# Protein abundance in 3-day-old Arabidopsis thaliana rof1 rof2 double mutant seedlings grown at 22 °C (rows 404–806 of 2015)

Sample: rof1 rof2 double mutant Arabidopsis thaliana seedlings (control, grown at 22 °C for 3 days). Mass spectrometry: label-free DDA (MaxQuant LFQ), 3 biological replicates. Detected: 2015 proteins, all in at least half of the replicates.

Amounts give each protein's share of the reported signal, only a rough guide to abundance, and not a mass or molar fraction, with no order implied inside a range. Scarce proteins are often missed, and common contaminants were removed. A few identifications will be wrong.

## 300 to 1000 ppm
ALAAT1 (Alanine aminotransferase 1, mitochondrial)
ARF2-A/ARF1/ARF2-B (ADP-ribosylation factor 2-A)
At1g24360 (3-oxoacyl-[acyl-carrier-protein] reductase, chloroplastic)
At2g27730 (Uncharacterized protein At2g27730, mitochondrial)
At2g33210 (Chaperonin CPN60-like 1, mitochondrial)
At3g12390 (Nascent polypeptide-associated complex subunit alpha-like protein 1)
At3g13930 (Dihydrolipoyllysine-residue acetyltransferase component 2 of pyruvate dehydrogenase complex, mitochondrial)
At4g10480 (Nascent polypeptide-associated complex subunit alpha-like protein 4)
At4g34450 (Coatomer subunit gamma)
At5g56260 (Putative 4-hydroxy-4-methyl-2-oxoglutarate aldolase 3)
At5g58330 (Malate dehydrogenase [NADP], chloroplastic)
BXL1 (Beta-D-xylosidase 1)
CAC2 (Biotin carboxylase, chloroplastic)
CAD9 (Probable cinnamyl alcohol dehydrogenase 9)
CAS (Calcium sensing receptor, chloroplastic)
CATHB3 (Cathepsin B-like protease 3)
CCaP1 (Cytosolic calcium-binding protein 1)
CCT3 (T-complex protein 1 subunit gamma)
CRD1 (Magnesium-protoporphyrin IX monomethyl ester [oxidative] cyclase, chloroplastic)
CYS4 (Cysteine proteinase inhibitor 4)
CYTB5-E (Cytochrome b5 isoform E)
F26K9_160 (AT3g62730/F26K9_160)
FBA3 (Fructose-bisphosphate aldolase 3, chloroplastic)
FDH1 (Formate dehydrogenase, chloroplastic/mitochondrial)
GAPA2 (Glyceraldehyde-3-phosphate dehydrogenase GAPA2, chloroplastic)
GDH2 (Glutamate dehydrogenase 2)
GDI2 (Guanosine nucleotide diphosphate dissociation inhibitor 2)
GLN1-3 (Glutamine synthetase cytosolic isozyme 1-3)
GPX6 (Probable phospholipid hydroperoxide glutathione peroxidase 6, mitochondrial)
GSA1 (Glutamate-1-semialdehyde 2,1-aminomutase 1, chloroplastic)
GSTF9 (Glutathione S-transferase F9)
HEMB1 (Delta-aminolevulinic acid dehydratase 1, chloroplastic)
HTR4/At1g75600/HTR2 (Histone H3.3)
LEA26 (At2g44060)
LEA7 (Late embryogenesis abundant protein 7)
LHCA3 (Photosystem I chlorophyll a/b-binding protein 3-1, chloroplastic)
LHCB4.2 (Chlorophyll a-b binding protein CP29.2, chloroplastic)
LTA2 (Dihydrolipoyllysine-residue acetyltransferase component 4 of pyruvate dehydrogenase complex, chloroplastic)
ML3 (MD-2-related lipid-recognition protein 3)
MSD1 (Superoxide dismutase [Mn] 1, mitochondrial)
MSD2 (Superoxide dismutase [Mn] 2, mitochondrial)
MXA21.17 (Bifunctional inhibitor/lipid-transfer protein/seed storage 2S albumin superfamily protein)
NAP1;2 (Nucleosome assembly protein 1;2)
NIR1 (Ferredoxin--nitrite reductase, chloroplastic)
PAB2 (Polyadenylate-binding protein 2)
PAB8 (Polyadenylate-binding protein 8)
PAC1 (Proteasome subunit alpha type-4-A)
PDE334 (AT4g32260/F10M6_100)
PGD3 (6-phosphogluconate dehydrogenase, decarboxylating 3, chloroplastic)
PGDH1 (D-3-phosphoglycerate dehydrogenase 1, chloroplastic)
PGM2 (Probable 2,3-bisphosphoglycerate-independent phosphoglycerate mutase 2)
PHB3 (Prohibitin-3, mitochondrial)
PIP1-2 (Aquaporin PIP1-2)
PIP2-1 (Aquaporin PIP2-1)
PME18 (Pectinesterase/pectinesterase inhibitor 18)
PPA6 (Soluble inorganic pyrophosphatase 6, chloroplastic)
PPC2 (Phosphoenolpyruvate carboxylase 2)
psaA (Photosystem I P700 chlorophyll a apoprotein A1)
psbA (Photosystem II protein D1)
PTAC16 (Protein PLASTID TRANSCRIPTIONALLY ACTIVE 16, chloroplastic)
PXG1 (Peroxygenase 1)
REC1 (Protein REDUCED CHLOROPLAST COVERAGE 1)
RGP1 (UDP-arabinopyranose mutase 1)
RPE (Ribulose-5-phosphate-3-epimerase, chloroplastic)
RPL28C (Large ribosomal subunit protein eL28y)
RPL36C (Large ribosomal subunit protein eL36x)
RPL37AC/RPL37AB (Large ribosomal subunit protein eL43y)
RPL4 (Large ribosomal subunit protein uL4c)
RPS10A (Small ribosomal subunit protein eS10z)
RPS17 (Small ribosomal subunit protein uS17c)
RPS19A (Small ribosomal subunit protein eS19z)
RPS3AA (Small ribosomal subunit protein eS1z)
RPS7A (Small ribosomal subunit protein eS7z)
RPS7C (Small ribosomal subunit protein eS7x)
SEC31B (Protein transport protein SEC31 homolog B)
T12E18_90 (AT3g54400/T12E18_90)
THFS (Formate--tetrahydrofolate ligase)
TSN1 (Ribonuclease TUDOR 1)
UBA1 (Ubiquitin-activating enzyme E1 1)
UGD2 (UDP-glucose 6-dehydrogenase 2)
UGP2 (UTP--glucose-1-phosphate uridylyltransferase 2)
VHA-C (V-type proton ATPase subunit C)

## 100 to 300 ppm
AATP2 (ADP,ATP carrier protein 2, chloroplastic)
ACCT2 (Acetyl-CoA acetyltransferase 2)
ACO1 (Aconitate hydratase 1)
ACT3/ACT1 (Actin-3)
ACX2 (Acyl-coenzyme A oxidase 2, peroxisomal)
ACX4 (Acyl-coenzyme A oxidase 4, peroxisomal)
ADNT1 (Mitochondrial adenine nucleotide transporter ADNT1)
AER (NADPH-dependent oxidoreductase 2-alkenal reductase)
AGAL3 (Alpha-galactosidase 3)
ALATS (Alanine--tRNA ligase)
ALDH2C4 (Aldehyde dehydrogenase family 2 member C4)
ALDH5F1 (Succinate-semialdehyde dehydrogenase, mitochondrial)
ALDH6B2 (Methylmalonate-semialdehyde dehydrogenase [acylating], mitochondrial)
ALDH7B4 (Aldehyde dehydrogenase family 7 member B4)
AOR (NADPH-dependent alkenal/one oxidoreductase, chloroplastic)
APS1 (Glucose-1-phosphate adenylyltransferase small subunit, chloroplastic)
APXS (L-ascorbate peroxidase S, chloroplastic/mitochondrial)
ASNAP2 (Alpha-soluble NSF attachment protein 2)
At1g01800 (AT1G01800 protein)
At1g09620 (Leucine--tRNA ligase, cytoplasmic)
At1g14810 (aspartate-semialdehyde dehydrogenase)
At1g16080 (AT1G16080 protein)
At1g16350 (Inosine-5'-monophosphate dehydrogenase 2)
At1g52740 (Probable histone H2A variant 3)
At1g56190 (Phosphoglycerate kinase 2, chloroplastic)
At1g62780 (Dimethylallyl, adenosine tRNA methylthiotransferase)
At1g67280 (Probable lactoylglutathione lyase, chloroplastic)
At1g70730 (Probable phosphoglucomutase, cytoplasmic 2)
At2g14880 (Uncharacterized protein At2g14880)
At2g18540 (Vicilin-like seed storage protein At2g18540)
At2g21820 (At2g21820)
At2g23120 (Expressed protein)
At2g31390 (Probable fructokinase-1)
At2g40290 (Eukaryotic translation initiation factor 2 subunit alpha homolog)
At3g11710 (Lysine--tRNA ligase, cytoplasmic)
At3g11930 (Adenine nucleotide alpha hydrolases-like superfamily protein)
At3g13860 (Chaperonin CPN60-like 2, mitochondrial)
At3g15980 (Coatomer subunit beta'-3)
At3g20370 (AT3g20370/MQC12_13)
At3g20820 (Leucine-rich repeat (LRR) family protein)
At3g24170 (Glutathione reductase, cytosolic)
At3g53040 (Late embryogenesis abundant protein At3g53040)
At3g58140 (Phenylalanine--tRNA ligase, chloroplastic/mitochondrial)
At3g62120 (Proline--tRNA ligase, cytoplasmic)
At3g62530 (ARM repeat superfamily protein)
At4g02530 (Thylakoid lumenal 16.5 kDa protein, chloroplastic)
At4g10320 (Isoleucine--tRNA ligase, cytoplasmic)
At4g21020 (Late embryogenesis abundant protein (LEA) family protein)
At4g22670 (FAM10 family protein At4g22670)
At4g24830 (Argininosuccinate synthase, chloroplastic)
At4g25140 (Oleosin 18.5 kDa)
At4g28440 (Uncharacterized protein At4g28440)
At4g30010 (AT4g30010/F6G3_40)
At4g31490 (Coatomer subunit beta-2)
At4g36195 (Prolyl carboxypeptidase like protein)
At5g01300 (PEBP (Phosphatidylethanolamine-binding protein) family protein)
At5g12950 (Proline-tRNA ligase (DUF1680))
At5g13450 (ATP synthase subunit O, mitochondrial)
At5g14910 (AT5g14910/F2G14_30)
At5g24490 (30S ribosomal protein)
At5g27470 (Serine--tRNA ligase, cytoplasmic)
At5g39570 (Uncharacterized protein At5g39570)
At5g47030 (ATP synthase subunit delta', mitochondrial)
At5g52840 (Probable NADH dehydrogenase [ubiquinone] 1 alpha subcomplex subunit 5, mitochondrial)
ATHA2-1 (F17A17.37 protein)
ATJ3 (Chaperone protein dnaJ 3)
ATOZI1 (AT0ZI1 protein)
ATP4 (ATP synthase protein MI25)
ATPC (ATP synthase subunit gamma, mitochondrial)
atpE (ATP synthase epsilon chain, chloroplastic)
AXS2 (UDP-D-apiose/UDP-D-xylose synthase 2)
BCA4 (Beta carbonic anhydrase 4)
BGLU44 (Beta-glucosidase 44)
BPA1 (Binding partner of ACD11 1)
BXL4 (Beta-D-xylosidase 4)
CAC3 (Acetyl-coenzyme A carboxylase carboxyl transferase subunit alpha, chloroplastic)
CAD4 (Cinnamyl alcohol dehydrogenase 4)
CARB (Carbamoyl phosphate synthase arginine-specific large chain, chloroplastic)
CBSX3 (CBS domain-containing protein CBSX3, mitochondrial)
CCT1 (T-complex protein 1 subunit alpha)
CCT2 (T-complex protein 1 subunit beta)
CCT4 (T-complex protein 1 subunit delta)
CCT5 (T-complex protein 1 subunit epsilon)
CCT6A (T-complex protein 1 subunit zeta 1)
CCT7 (T-complex protein 1 subunit eta)
CFBP1 (Fructose-1,6-bisphosphatase 1, chloroplastic)
CHLD (Magnesium-chelatase subunit ChlD, chloroplastic)
CHLH (Magnesium-chelatase subunit ChlH, chloroplastic)
CHLM (Magnesium protoporphyrin IX methyltransferase, chloroplastic)
CLMP1 (Protein CLMP1)
CLPC2 (Chaperone protein ClpC2, chloroplastic)
CLPP4 (ATP-dependent Clp protease proteolytic subunit 4, chloroplastic)
CLPR4 (ATP-dependent Clp protease proteolytic subunit-related protein 4, chloroplastic)
CML13 (Probable calcium-binding protein CML13)
CML27 (Probable calcium-binding protein CML27)
COR47 (Dehydrin COR47)
COX6B-1 (Cytochrome c oxidase subunit 6b-1)
CPN10-2 (10 kDa chaperonin 2, chloroplastic)
CRT2 (Calreticulin-2)
CSD1 (Superoxide dismutase [Cu-Zn] 1)
CURT1A (Protein CURVATURE THYLAKOID 1A, chloroplastic)
CXE12 (Probable carboxylesterase 12)
CYC1-2 (Cytochrome c1 2, heme protein, mitochondrial)
CYFBP (Fructose-1,6-bisphosphatase, cytosolic)
CYOP (Probable cytosolic oligopeptidase A)
CYP19-3 (Peptidyl-prolyl cis-trans isomerase CYP19-3)
CYS1 (Cysteine proteinase inhibitor 1)
CYS6 (Cysteine proteinase inhibitor 6)
CYTC-1 (Cytochrome c-1)
DHAD (Dihydroxy-acid dehydratase, chloroplastic)
DHS2 (Phospho-2-dehydro-3-deoxyheptonate aldolase 2, chloroplastic)
DIM (Delta(24)-sterol reductase)
DXR (1-deoxy-D-xylulose 5-phosphate reductoisomerase, chloroplastic)
EIF(ISO)4G1 (Eukaryotic translation initiation factor isoform 4G-1)
EIF2 (protein-synthesizing GTPase)
EIF2B (Eukaryotic translation initiation factor 2 subunit beta)
EIF4A1/TIF4A-3 (Eukaryotic initiation factor 4A-1)
EM6 (Em-like protein GEA6)
EMB1027 (Arginine--tRNA ligase, chloroplastic/mitochondrial)
EMB1241 (GrpE protein homolog)
EMB1467 (NADH dehydrogenase [ubiquinone] iron-sulfur protein 1, mitochondrial)
EMB2799 (NAD(P)-binding Rossmann-fold superfamily protein)
F15H11.2 (At1g70770)
F17O14.21 (Putative elongation factor P (EF-P); 66839-65711)
F24K9.7 (Eukaryotic translation initiation factor 3 subunit G)
F26K24.7 (F26K24.7 protein)
F4JY76 (Eukaryotic translation initiation factor 3 subunit L)
F8J2_160 (Pyruvate kinase)
FDH (3-ketoacyl-CoA synthase 10)
FER1 (Ferritin-1, chloroplastic)
FLA1 (Fasciclin-like arabinogalactan protein 1)
FLA7 (Fasciclin-like arabinogalactan protein 7)
FLA8 (Fasciclin-like arabinogalactan protein 8)
FMT (Clustered mitochondria protein)
FSD1 (Superoxide dismutase [Fe] 1, chloroplastic)
GAMMACA2 (Gamma carbonic anhydrase 2, mitochondrial)
GAPCP1 (Glyceraldehyde-3-phosphate dehydrogenase GAPCP1, chloroplastic)
GLDP2 (Glycine dehydrogenase (decarboxylating) 2, mitochondrial)
GLL22 (GDSL esterase/lipase 22)
GLT1 (Glutamate synthase 1 [NADH], chloroplastic)
GLYR1 (Glyoxylate/succinic semialdehyde reductase 1)
GPX2 (Probable glutathione peroxidase 2)
GRF4 (14-3-3-like protein GF14 phi)
GRF6 (14-3-3-like protein G-BOX factor 14 lambda)
GRF8 (14-3-3-like protein G-BOX factor 14 kappa)
GRF9 (14-3-3-like protein GF14 mu)
GRXC2 (Glutaredoxin-C2)
HCF136 (Photosystem II stability/assembly factor HCF136, chloroplastic)
HCF244 (Protein HIGH CHLOROPHYLL FLUORESCENCE PHENOTYPE 244, chloroplastic)
HEME2 (Uroporphyrinogen decarboxylase 2, chloroplastic)
HSP90-2 (Heat shock protein 90-2)
HSP90-6 (Heat shock protein 90-6, mitochondrial)
IBI1 (Aspartate--tRNA ligase 2, cytoplasmic)
IIL1 (3-isopropylmalate dehydratase large subunit, chloroplastic)
ILA (Protein ILITYHIA)
IMDH3/IMDH1 (3-isopropylmalate dehydrogenase 3, chloroplastic)
IMPA2 (Importin subunit alpha-2)
IPMS1 (2-isopropylmalate synthase 1, chloroplastic)
ISPG (4-hydroxy-3-methylbut-2-en-1-yl diphosphate synthase (ferredoxin), chloroplastic)
ISPH (4-hydroxy-3-methylbut-2-enyl diphosphate reductase, chloroplastic)
JAL22 (Jacalin-related lectin 22)
KAS1 (3-oxoacyl-[acyl-carrier-protein] synthase I, chloroplastic)
KCR1 (Very-long-chain 3-oxoacyl-CoA reductase 1)
KETCH1 (ARM repeat superfamily protein)
KIN2 (Stress-induced protein KIN2)
LACS6 (Long chain acyl-CoA synthetase 6, peroxisomal)
LHCA4 (Chlorophyll a-b binding protein 4, chloroplastic)
LHCB2.1/LHCB2.2/LHCB2.4 (Chlorophyll a-b binding protein 2.1, chloroplastic)
LOX1 (Linoleate 9S-lipoxygenase 1)
LPD2 (Dihydrolipoyl dehydrogenase 2, chloroplastic)
MET1 (Protein MET1, chloroplastic)
METK3 (S-adenosylmethionine synthase 3)
Mge2 (GrpE protein homolog 2, mitochondrial)
MLP1 (At1g14950/F10B6_18)
MLP423 (MLP-like protein 423)
MP3 (Probable steroid-binding protein 3)
MQD19.19 (Aluminum induced protein with YGL and LRDR motifs)
MRH10.13 (HAD superfamily, subfamily IIIB acid phosphatase)
MSR4 (Peptide methionine sulfoxide reductase A4, chloroplastic)
NAA15 (N-terminal acetyltransferase A complex auxiliary subunit NAA15)
NADP-ME1 (NADP-dependent malic enzyme 1)
NDPK2 (Nucleoside diphosphate kinase II, chloroplastic)
NOP5-2 (Probable nucleolar protein 5-2)
NOP56 (Nucleolar protein 56)
NRP1/NRP2 (NAP1-related protein 1)
NRS/ER (Bifunctional dTDP-4-dehydrorhamnose 3,5-epimerase/dTDP-4-dehydrorhamnose reductase)
NSP2 (Thiohydroximate-O-sulfate sulfur/sulfate-lyase (nitrile-forming) NSP2)
NSP5 (Thiohydroximate-O-sulfate sulfur/sulfate-lyase (nitrile-forming) NSP5)
NTR2 (Thioredoxin reductase 2)
OASB (Cysteine synthase, chloroplastic/chromoplastic)
OEP162 (Outer envelope pore protein 16-2, chloroplastic)
OVA6 (Proline--tRNA ligase, chloroplastic/mitochondrial)
PAA2 (Proteasome subunit alpha type-6-B)
PAB4 (Polyadenylate-binding protein 4)
PAD2 (Proteasome subunit alpha type-7-B)
PAP3 (Probable plastid-lipid-associated protein 3, chloroplastic)
PAP8 (Probable plastid-lipid-associated protein 8, chloroplastic)
PARP3 (Protein ADP-ribosyltransferase PARP3)
PATL2 (Patellin-2)
PBD2 (Proteasome subunit beta type-2-B)
PBE1 (Proteasome subunit beta type-5-A)
PBG1 (Proteasome subunit beta type-4)
PCAP1 (Plasma membrane-associated cation-binding protein 1)
PER57 (Peroxidase 57)
PER69 (Peroxidase 69)
petB (Cytochrome b6)
PFP-ALPHA1 (Pyrophosphate--fructose 6-phosphate 1-phosphotransferase subunit alpha 1)
PFP-BETA1 (Pyrophosphate--fructose 6-phosphate 1-phosphotransferase subunit beta 1)
PGD2 (6-phosphogluconate dehydrogenase, decarboxylating 2)
PGIC (Glucose-6-phosphate isomerase, cytosolic)
PGMP (Phosphoglucomutase, chloroplastic)
PHB1 (Prohibitin-1, mitochondrial)
PIP2-7 (Aquaporin PIP2-7)
PKP1 (Plastidial pyruvate kinase 1, chloroplastic)
PLAT1 (PLAT domain-containing protein 1)
PMDH2 (Malate dehydrogenase 2, peroxisomal)
PME3 (Pectinesterase/pectinesterase inhibitor 3)
POP2 (Gamma-aminobutyrate transaminase POP2, mitochondrial)
PORC (Protochlorophyllide reductase C, chloroplastic)
PPI1 (Proton pump-interactor 1)
PPOX1 (Protoporphyrinogen oxidase 1, chloroplastic)
PRXIIB (Peroxiredoxin-2B)
psaC (Photosystem I iron-sulfur center)
PSAT1 (Phosphoserine aminotransferase 1, chloroplastic)
PSB27-1 (Photosystem II repair protein PSB27-H1, chloroplastic)
PSB33 (Rieske (2Fe-2S) domain-containing protein)
PSBR (Photosystem II 10 kDa polypeptide, chloroplastic)
PSRP5 (Large ribosomal subunit protein cL37)
PUMP1 (Mitochondrial uncoupling protein 1)
PYRE-F (Uridine 5'-monophosphate synthase)
Q8L5U2 (Putative malonyl-CoA:Acyl carrier protein transacylase)
Q8L9N4 (60S ribosomal protein L6, putative)
QCR7-1 (Cytochrome b-c1 complex subunit 7-1, mitochondrial)
RABA1C/RABA1F (Ras-related protein RABA1c)
RABG3F/RABG3E (Ras-related protein RABG3f)
RABH1B/RABH1E (Ras-related protein RABH1b)
RAF1.1 (Rubisco accumulation factor 1.1, chloroplastic)
RANBP1A (Ran-binding protein 1 homolog a)
RBCS-1B (Ribulose bisphosphate carboxylase small subunit 1B, chloroplastic)
RD21A (Cysteine proteinase RD21A)
RD21B (Probable cysteine protease RD21B)
REC2 (Protein REDUCED CHLOROPLAST COVERAGE 2)
RFS6 (Probable galactinol--sucrose galactosyltransferase 6)
RGGB (RGG repeats nuclear RNA binding protein B)
RH56/RH15 (DEAD-box ATP-dependent RNA helicase 56)
RHM1 (Trifunctional UDP-glucose 4,6-dehydratase/UDP-4-keto-6-deoxy-D-glucose 3,5-epimerase/UDP-4-keto-L-rhamnose-reductase RHM1)
RPL10 (Large ribosomal subunit protein uL10c)
RPL15A/RPL15B (Large ribosomal subunit protein eL15z)
RPL21 (Large ribosomal subunit protein bL21c)
RPL21E/RPL21A (Large ribosomal subunit protein eL21x/eL21w)
RPL22C (Large ribosomal subunit protein eL22y)
RPL24 (Large ribosomal subunit protein uL24c)
RPL24B/RPL24A (Large ribosomal subunit protein eL24y)
RPL27 (Large ribosomal subunit protein bL27c)
RPL29 (Large ribosomal subunit protein uL29c)
RPL31 (Large ribosomal subunit protein bL31c)
RPL34C (Large ribosomal subunit protein eL34x)
RPL35AD (Large ribosomal subunit protein eL33x)
RPL38A (Large ribosomal subunit protein eL38z/eL38y)
RPL7AA (Large ribosomal subunit protein eL8z)
RPN10 (26S proteasome non-ATPase regulatory subunit 4 homolog)
RPN11 (26S proteasome non-ATPase regulatory subunit 14 homolog)
RPN2 (Dolichyl-diphosphooligosaccharide--protein glycosyltransferase subunit 2)
RPN2A (26S proteasome non-ATPase regulatory subunit 1 homolog A)
RPN3A (26S proteasome non-ATPase regulatory subunit 3 homolog A)
RPN5A (26S proteasome non-ATPase regulatory subunit 12 homolog A)
RPN6 (26S proteasome non-ATPase regulatory subunit 11 homolog)
RPN7 (26S proteasome non-ATPase regulatory subunit 6 homolog)
RPP1A (Large ribosomal subunit protein P1w)
RPS10 (Small ribosomal subunit protein uS10c)
RPS10B (Small ribosomal subunit protein eS10y)
rps11 (Small ribosomal subunit protein uS11c)
rps12-A (Small ribosomal subunit protein uS12cz/uS12cy)
RPS13 (Small ribosomal subunit protein uS13c)
rps2 (Small ribosomal subunit protein uS2c)
RPS21B (Small ribosomal subunit protein eS21z)
RPS21C (Small ribosomal subunit protein eS21y)
RPS24A (Small ribosomal subunit protein eS24z)
RPS24B (Small ribosomal subunit protein eS24y)
RPS2B/RPS2A (Small ribosomal subunit protein uS5y/uS5u/uS5v)
rps4 (Small ribosomal subunit protein uS4c)
rps8 (Small ribosomal subunit protein uS8c)
RPT2A/RPT2B (26S proteasome regulatory subunit 4 homolog A)
RPT6A/RPT6B (26S proteasome regulatory subunit 8 homolog A)
SBP1 (Selenium-binding protein 1)
SBT1.7 (Subtilisin-like protease SBT1.7)
SBTI1.1 (Subtilisin-like protease SBT1.1)
SDH (Sorbitol dehydrogenase)
SDH5 (Succinate dehydrogenase subunit 5, mitochondrial)
SFGH (S-formylglutathione hydrolase)
SIR (Assimilatory sulfite reductase (ferredoxin), chloroplastic)
SKS5 (AT1G76160 protein)
SPDSYN1 (Spermidine synthase 1)
SSU1 (3-isopropylmalate dehydratase small subunit 1)
STIC2 (Nucleoid-associated protein At2g24020, chloroplastic)
STR1 (Thiosulfate/3-mercaptopyruvate sulfurtransferase 1, mitochondrial)
T22E16.70 (2-oxoglutarate dehydrogenase, mitochondrial)
TGG1 (Myrosinase 1)
THI1 (Thiamine thiazole synthase, chloroplastic)
THRRS (Threonine--tRNA ligase, mitochondrial 1)
TIC40 (Protein TIC 40, chloroplastic)
TIC62 (Protein TIC 62, chloroplastic)
TIF3A1 (Eukaryotic translation initiation factor 3 subunit A)
TIF3B1 (Eukaryotic translation initiation factor 3 subunit B)
TIF3C1 (Eukaryotic translation initiation factor 3 subunit C)
TIF3E1 (Eukaryotic translation initiation factor 3 subunit E)
TIF3I1 (Eukaryotic translation initiation factor 3 subunit I)
TL29 (Thylakoid lumenal 29 kDa protein, chloroplastic)
TOM40-1 (Mitochondrial import receptor subunit TOM40-1)
TRXM2 (Thioredoxin M2, chloroplastic)
TS1 (Threonine synthase 1, chloroplastic)
TUBB4 (Tubulin beta-4 chain)
TUBB5 (Tubulin beta-5 chain)
TWN2 (Valine--tRNA ligase, mitochondrial 1)
UCR1-1/UCR1-2 (Cytochrome b-c1 complex subunit Rieske-1, mitochondrial)
UGE1 (Bifunctional UDP-glucose 4-epimerase and UDP-xylose 4-epimerase 1)
UXS3 (UDP-glucuronic acid decarboxylase 3)
VHA-a3 (V-type proton ATPase subunit a3)
VHA-D (V-type proton ATPase subunit D)
VIPP1 (Membrane-associated protein VIPP1, chloroplastic)
VSR4/VSR3 (Vacuolar-sorting receptor 4)